Bos taurus LOC515823, Keratin, type II cytoskeletal 8

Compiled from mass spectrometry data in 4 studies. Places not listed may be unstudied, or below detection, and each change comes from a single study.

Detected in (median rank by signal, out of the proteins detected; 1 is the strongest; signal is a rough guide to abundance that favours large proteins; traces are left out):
• blastocyst | no. 3 of 2300 (1 study)
• arcuate nucleus | no. 53 of 4300 (1 study)
• kidney | no. 84 of 5200 (1 study)
• rumen epithelium | no. 380 of 3000 (1 study)